# C07A12.7 TOM1-like protein 2, Caenorhabditis elegans

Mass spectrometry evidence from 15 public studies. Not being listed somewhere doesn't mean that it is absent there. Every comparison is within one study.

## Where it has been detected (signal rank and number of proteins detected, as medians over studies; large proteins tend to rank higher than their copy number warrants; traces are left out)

• dauer larva — no. 410 of 3100 (1 study)
• young adult — no. 1000 of 5200 (2 studies, 770 to 1300)
• whole organism — no. 1100 of 4100 (4 studies, 1000 to 1200)
• larva — no. 1100 of 3300 (1 study)
• whole body — no. 1600 of 5100 (3 studies, 1600 to 2300)
• whole animal — no. 1500 of 4100 (2 studies, 1300 to 1700)

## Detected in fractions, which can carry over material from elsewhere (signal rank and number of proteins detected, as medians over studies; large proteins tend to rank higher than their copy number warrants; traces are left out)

• whole-animal lysate, soluble fraction — no. 460 of 4000 (1 study)

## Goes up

• single whole adult Caenorhabditis elegans worms | adult day 10 vs adult day 1 | 1.7x (n=10)
• single whole adult Caenorhabditis elegans worms | adult day 5 vs adult day 1 | 1.8x (n=11)
• whole adult C. elegans worms | day 15 vs day 1 of adulthood, wild type | 1.9x (n=4)

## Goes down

• whole daf-2(e1370) mutant Caenorhabditis elegans larvae | L3 larvae (exiting dauer) vs dauer larvae | 6.5x (n=3)
• insoluble fraction of lysate from non-synchronized hsp-17 deletion Caenorhabditis elegans heated at 37 °C | added Hsp16.2 vs no added chaperone | 2x (n=4)
• insoluble fraction of lysate from non-synchronized hsp-17 deletion Caenorhabditis elegans heated at 37 °C | added Sip1 vs no added chaperone | 1.6x (n=4)

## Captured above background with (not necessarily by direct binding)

• streptavidin pull-downs of biotinylated proteins from whole Caenorhabditis elegans animals | DAF-16::TurboID pull-down vs control line pull-down, wild-type background | 41x (n=3)